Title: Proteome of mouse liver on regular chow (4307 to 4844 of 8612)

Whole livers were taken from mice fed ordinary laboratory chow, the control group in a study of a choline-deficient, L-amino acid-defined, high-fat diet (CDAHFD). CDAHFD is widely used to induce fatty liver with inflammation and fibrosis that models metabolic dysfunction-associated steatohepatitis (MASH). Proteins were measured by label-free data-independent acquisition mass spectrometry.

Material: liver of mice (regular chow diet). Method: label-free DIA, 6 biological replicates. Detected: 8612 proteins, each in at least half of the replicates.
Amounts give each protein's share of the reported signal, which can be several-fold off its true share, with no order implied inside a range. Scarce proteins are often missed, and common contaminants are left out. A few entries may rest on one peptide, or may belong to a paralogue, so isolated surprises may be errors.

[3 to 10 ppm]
Gene,Accession
Aak1,Q3UHJ0
Abcd4,O89016
Abcg5,Q99PE8
Abcg8,Q9DBM0
Acsm2,Q8K0L3
Acyp2,P56375
Adck1,Q9D0L4
Adgre1,Q61549
Adgrl2,Q8JZZ7
Adprh,P54923
Ahctf1,Q8CJF7
Ahcyl2,Q68FL4
Aif1,O70200
Akap13,E9Q394
Akap9,Q70FJ1
Akr1b8,P45377
Alg14,Q9D081
Ang,P21570
Ank3,G5E8K5
Ankhd1,E9PUR0
Ankle2,Q6P1H6
Ankrd28,Q505D1
Ankrd40,Q5SUE8
Ano10,Q8BH79
Ap4m1,Q9JKC7
Ap4s1,Q9WVL1
Apon,G3X9D6
Armc8,Q9DBR3
Arpin,Q9D0A3
Arrb2,Q91YI4
Art4,Q9CRA0
Asap2,Q7SIG6
Atad2b,E9Q166
Atg2a,Q6P4T0
Atg9a,Q68FE2
Atp2b4,Q6Q477
Atp6v0a2,P15920
Atp8b1,Q148W0
Atp9a,O70228
Atrx,Q61687
B1ARW8,B1ARW8
Baz1b,Q9Z277
Bcar3,Q9QZK2
Becn1,O88597
Bfar,Q8R079
Bloc1s5,Q8R015
Borcs6,Q9D6W8
Bpnt2,Q80V26
Brd4,Q9ESU6
Brk1,Q91VR8
Bst1,Q64277
Btaf1,E9QAE3
Bud31,Q6PGH1
Bysl,O54825
C1galt1c1,Q9JMG2
C1qa,P98086
C1ra,Q8CG16
Calcrl,Q9R1W5
Camsap3,Q80VC9
Capg,P24452
Capn7,Q9R1S8
Ccdc12,Q8R344
Ccdc167,Q9D162
Ccdc171,E9Q1U1
Ccdc50,Q810U5
Ccdc90b,Q8C3X2
Ccnk,O88874
Cd2bp2,Q9CWK3
Cd300lg,Q1ERP8
Cd5l,Q9QWK4
Cd74,P04441
Cdc16,Q8R349
Cdc23,Q8BGZ4
Cdc40,Q9DC48
Cdc42ep1,Q91W92
Cdh5,P55284
Cdk4,P30285
Cdkn1b,P46414
Cebpzos,Q8BTE5
Cemip2,Q5FWI3
Cfap20,Q8BTU1
Cggbp1,Q8BHG9
Chtop,Q9CY57
Churc1,Q6DG52
Cldnd1,Q9CQX5
Cln5,Q3UMW8
Clp1,Q99LI9
Cmc1,Q9CPZ8
Cnot11,Q9CWN7
Cnot7,Q60809
Cobl,Q5NBX1
Cog8,Q9JJA2
Col4a4,Q9QZR9
Col6a6,Q8C6K9
Cops7b,Q8BV13
Coq10a,A0A1W2P7J1
Cpd,O89001
Cpne2,P59108
Cpsf4,Q8BQZ5
Crlf3,Q9Z2L7
Crnkl1,P63154
Cst3,P21460
Ctdp1,Q7TSG2
Ctps1,P70698
Ctps2,P70303
Ctu2,Q3U308
Cuta,Q9CQ89
Cyp2b10,P12791
Cyp2c69,E9PXC3
D17h6s53e,Q9Z1R4
D2hgdh,Q8CIM3
D3Ertd751e,Q8BGN2
Dalrd3,Q6PJN8
Dapk1,Q80YE7
Dapk2,Q8VDF3
Dcaf5,Q80T85
Dcaf7,P61963
Dctn6,Q9WUB4
Ddx20,Q9JJY4
Ddx41,Q91VN6
Ddx47,Q9CWX9
Ddx50,Q99MJ9
Degs1,O09005
Dennd5b,A2RSQ0
Dffa,O54786
Dhrs13,Q5SS80
Dhx16,G3X8X0
Dhx32,Q8BZS9
Dicer1,Q8R418
Dip2c,E9PWR4
Dlg3,P70175
Dmxl2,Q8BPN8
Dnaaf10,Q8BGF3
Dnajc5,P60904
Dock7,Q8R1A4
Dock8,Q8C147
Dohh,Q99LN9
Dpf2,Q61103
Dph2,Q9CR25
Dpp8,Q80YA7
Dtd1,Q9DD18
Dtnbp1,Q91WZ8
Dus3l,Q91XI1
Dusp12,Q9D0T2
Dusp23,Q6NT99
Dysf,Q9ESD7
Ear2,P97425
Ebna1bp2,Q9D903
Edc3,Q8K2D3
Edem3,Q2HXL6
Eef1akmt1,Q9CY45
Eef1akmt4,P0DPE0
Efemp1,Q8BPB5
Egln1,Q91YE3
Eif4e2,Q8BMB3
Eif4ebp2,P70445
Elmo1,Q8BPU7
Enpp5,Q9EQG7
Epdr1,Q99M71
Erbb3,Q61526
Etnk1,Q9D4V0
Exoc3l2,D3YUP5
Exoc6,Q8R313
Exoc6b,A6H5Z3
Exosc1,Q9DAA6
Exosc5,Q9CRA8
Extl2,Q9ES89
F13a1,Q8BH61
F13b,Q07968
F7,P70375
Faim,Q9WUD8
Fam120c,Q8C3F2
Fam210a,Q8BGY7
Fam3a,Q9D8T0
Fas,P25446
Fbxl15,Q91W61
Fnbp1,Q80TY0
Fndc3b,Q6NWW9
Folr2,Q05685
Fryl,F8VQ05
Fto,Q8BGW1
Fyttd1,Q91Z49
Gabpa,Q00422
Galnt1,O08912
Gba2,Q69ZF3
Gca,Q8VC88
Gga2,Q6P5E6
Ggh,Q9Z0L8
Ggt5,Q9Z2A9
Git2,Q9JLQ2
Glt1d1,A4FUP9
Gnpat,P98192
Gnpda2,Q9CRC9
Golga4,Q91VW5
Gorasp1,Q91X51
Gpr107,Q8BUV8
Gpr89,Q8BS95
Gpx7,Q99LJ6
Gstp3,F6RWR5
Gtf3c2,Q8BL74
Gtf3c3,Q3TMP1
Gtf3c4,Q8BMQ2
Gtpbp6,Q3U6U5
Gtpbp8,Q9CY28
Gys1,Q9Z1E4
H2bc21/H2bc26/H2bu2,Q64524
Habp2,Q8K0D2
Hck,P08103
Herc1,E9PZP8
Hip1,Q8VD75
Hlcs,Q920N2
Homer2,Q9QWW1
Hspa12b,Q9CZJ2
Hspa2,P17156
Hyal2,O35632
Hycc2,Q8C729
Ibtk,Q6ZPR6
Icam2,P35330
Ifit3,Q64345
Igf1,P05017
Igfbp2,P47877
Igkv1-110,A0A0B4J1I0
Igkv10-96,A0A140T8M1
Igkv17-121,A0A075B5K3
Ikbkb,O88351
Il6st,Q00560
Ilkap,Q8R0F6
Immp1l,Q9CQU8
Inpp5a,Q7TNC9
Inppl1,Q6P549
IntS13,Q8QZV7
Ints7,Q7TQK1
Ipo8,Q7TMY7
Ireb2,Q811J3
Irf9,Q61179
Irgm2,A0A140LIF8
Itga2b,Q9QUM0
Itgal,P24063
Itgb3,O54890
Itgb5,O70309
Itpk1,Q8BYN3
Jmjd6,Q9ERI5
Kank3,Q9Z1P7
Kcmf1,Q80UY2
Kdelr2,Q9CQM2
Kdm2a,P59997
Kiaa2013,Q91X21
Klc2,O88448
Klhdc4,Q921I2
Ktn1,Q61595
Lad1,P57016
Lage3,Q9CR70
Las1l,A2BE28
Lemd2,Q6DVA0
Lrat,Q9JI60
Lrrc8a,Q80WG5
Lsp1,P19973
Lyrm7,Q9DA03
Mad1l1,Q9WTX8
Magi1,Q6RHR9
Mak16,Q8BGS0
Man1b1,A2AJ15
Map3k20,Q9ESL4
Map3k4,O08648
Mapre2,Q8R001
Marchf6,Q6ZQ89
Mark2,Q05512
Mcl1,P97287
Mcmbp,Q8R3C0
Mcur1,Q9CXD6
Me2,Q99KE1
Metap1d,Q9CPW9
Mfsd8,Q8BH31
Mid1ip1,Q9CQ20
Mink1,Q9JM52
Mkrn2,Q9ERV1
Mlf2,Q99KX1
Mndal,D0QMC3
Morf4l1,P60762
Morf4l2,Q9R0Q4
Mphosph6,Q9D1Q1
Mrfap1,Q9CQL7
Mrpl35,Q9CQL6
Mrpl54,Q9CPW3
Mrpl55,Q9CZ83
Mrps12,O35680
Mrtfb,P59759
Msi2,Q920Q6
Msrb3,Q8BU85
Mtatp6,P00848
Mtfp1,Q9CRB8
Mtr,A6H5Y3
Myd88,P22366
Myo5b,P21271
Myo7a,P97479
Myof,Q69ZN7
N4bp2l1,Q3V2Q8
Naa12,Q9CQX6
Naa40,Q8VE10
Ncbp3,Q8BZR9
Nde1,Q9CZA6
Ndfip1,Q8R0W6
Nek6,Q9ES70
Nfia,Q02780
Nfkb1,P25799
Nfxl1,E9Q8I7
Nhsl3,A2A7S8
Niban1,Q3UW53
Nmt2,O70311
Nol11,Q8BJW5
Nop10,Q9CQS2
Nop16,Q9CPT5
Nostrin,Q6WKZ7
Notch2,O35516
Nrbf2,Q8VCQ3
Nudcd3,Q8R1N4
Nup188,Q6ZQH8
Nup43,P59235
Ogfod3,Q9D136
Onecut2,Q6XBJ3
Osbpl10,S4R1M9
Otud4,B2RRE7
Pank4,Q80YV4
Parg,O88622
Parp10,Q8CIE4
Pars2,Q8CFI5
Parva,Q9EPC1
Pcmtd2,Q8BHD8
Pde2a,Q922S4
Pdf,S4R2K0
Pdzd11,Q9CZG9
Pes1,Q9EQ61
Pex10,B1AUE5
Pex39,Q9D727
Pfdn5,Q9WU28
Pfkp,Q9WUA3
Phax,Q9JJT9
Phospho1,Q8R2H9
Pip4k2b,Q80XI4
Pkn1,P70268
Pkp4,Q68FH0
Plcb1,Q9Z1B3
Plod1,Q9R0E2
Plod3,Q9R0E1
Plxnb1,Q8CJH3
Poglut1,Q8BYB9
Polb,Q8K409
Polg,P54099
Polr1c,P52432
Polr2c,P97760
Pomt2,Q8BGQ4
Ppfia1,B2RXQ2
Ppic,P30412
Ppil2,Q9D787
Ppil3,Q9D6L8
Ppp1r12c,Q3UMT1
Ppp1r14a,Q91VC7
Ppp1r8,Q8R3G1
Ppp4r1,Q8K2V1
Ppp4r2,Q0VGB7
Ppwd1,Q8CEC6
Prkd3,Q8K1Y2
Psd3,Q2PFD7
Psmg3,Q9CZH3
Pspc1,Q8R326
Ptgfrn,Q9WV91
Ptgis,O35074
Ptk2b,Q9QVP9
Ptpn3,A2ALK8
Ptprj,Q64455
Ptprk,P35822
Pxmp2,P42925
Q6PIU9,Q6PIU9
Q8C3W1,Q8C3W1
Q9CYI0,Q9CYI0
Qrich1,Q3UA37
Qtrt1,Q9JMA2
Rab27a,Q9ERI2
Rab29,Q91YQ1
Rab31,Q921E2
Rab3d,P35276
Rab3gap1,Q80UJ7
Rab8a,P55258
Rabgap1l,A6H6A9
Raver1,Q9CW46
Rbbp5,Q8BX09
Rbbp6,P97868
Rbm15,Q0VBL3
Rbm26,Q6NZN0
Rbm7,Q9CQT2
Rcbtb2,Q99LJ7
Rcor1,Q8CFE3
Rfk,Q8CFV9
Rft1,Q8C3B8
Ric8a,Q3TIR3
Riox2,Q8CD15
Rnf7,Q9WTZ1
Rock2,P70336
Rpap3,Q9D706
Rpf2,Q9JJ80
Rpl7l1,Q9D8M4
Rpp30,O88796
Rps19bp1,Q8C6B9
Rps6ka3,P18654
Rrm1,P07742
Rrp15,Q9CYX7
RtcA,Q9D7H3
Rtf1,A2AQ19
Rtp3,Q5QGU6
Rtp4,Q9ER80
S100a16,Q9D708
Saa1,P05366
Sap18,O55128
Sco1,Q5SUC9
Sdf2,Q9DCT5
Sdhaf1,Q3U276
Sema4g,Q9WUH7
Sh3bp2,Q06649
Shank3,Q4ACU6
Shroom2,A2ALU4
Sin3a,Q60520
Sirt4,Q8R216
Skap2,Q3UND0
Skt,A2AQ25
Slc10a5,Q5PT54
Slc22a23,Q3UHH2
Slc23a1,Q9Z2J0
Slc25a44,Q8BGF9
Slc25a46,Q9CQS4
Slc30a9,Q5IRJ6
Slc35e1,Q8CD26
Slc38a10,Q5I012
Slc39a7,Q31125
Slc43a1,Q8BSM7
Slc44a1,Q6X893
Slc49a4,Q8BFQ6
Slc9a6,A1L3P4
Sltm,Q8CH25
Slx9,P58468
Smarcd2,Q99JR8
Smarce1,O54941
Smim12,Q78RX3
Snca,O55042
Spag7,Q7TNE3
Spg21,Q9CQC8
Sptlc2,P97363
Sqstm1,Q64337
Srebf1,Q9WTN3
Stag1,Q9D3E6
Stap2,Q8R0L1
Stk16,O88697
Stk25,Q9Z2W1
Stk38l,Q7TSE6
Strip1,Q8C079
Stx8,O88983
Stxbp5,Q8K400
Sumo3,Q9Z172
Sun2,Q8BJS4
Swi5,Q8K3D3
Syvn1,Q9DBY1
Tab1,Q8CF89
Tacc1,Q6Y685
Tbc1d10a,P58802
Tbcd,Q8BYA0
Tbl1x,Q9QXE7
Tbxas1,P36423
TCAIM,Q66JZ4
Tcof1,O08784
Tdrd3,Q91W18
Tex10,Q3URQ0
Thoc5,Q8BKT7
Thy1,P01831
Timd4,Q6U7R4
Tmem129,Q8K304
Tmem143,Q8VD26
Tmem238,A9JSM3
Tmem245,B1AZA5
Tmem86b,Q497J1
Tmem97,Q8VD00
Toe1,Q9D2E2
Top3b,Q9Z321
Tor1b,Q9ER41
Tra2a,Q6PFR5
Trafd1,Q3UDK1
Trex1,Q91XB0
Triap1,Q9D8Z2
Trim21,Q62191
Trim3,Q9R1R2
Trmt11,Q9CWH5
Trmt5,Q9D0C4
Tsc22d4,Q9EQN3
Tsr1,Q5SWD9
Ttc27,Q8CD92
Tubb1,A2AQ07
Tubgcp2,Q921G8
Tubgcp4,Q9D4F8
Tusc2,Q9WVF8
Twf2,Q9Z0P5
Ube2f,Q9CY34
Ube2j2,Q6P073
Ube2l6,Q9QZU9
Ubp1,Q811S7
Ubr1,O70481
Ubr2,Q6WKZ8
Ubxn6,Q99PL6
Uckl1,Q91YL3
Uri1,Q3TLD5
Usp16,Q99LG0
Usp25,P57080
Usp3,Q91W36
Usp8,Q80U87
Utp15,Q8C7V3
Utp4,Q8R2N2
Uvrag,Q8K245
Vamp5,Q9Z2P8
Vav2,Q60992
Vps33b,P59016
Vps41,Q5KU39
Vps52,Q8C754
Vrk3,Q8K3G5
Wdr12,Q9JJA4
Wdr20,Q9D5R2
Wipi1,Q8R3E3
Xab2,Q9DCD2
Xpo4,Q9ESJ0
Yipf4,Q8C407
Ypel5,P62700
Ythdc2,B2RR83
Ythdf2,Q91YT7
Zbp1,Q9QY24
Zbtb7a,O88939
Zc3h14,Q8BJ05
Zc3h4,Q6ZPZ3
Zfand2b,Q91X58
Zfp36l1,P23950
Znf622,Q91VY9
Zng1,Q8VEH6
Zw10,O54692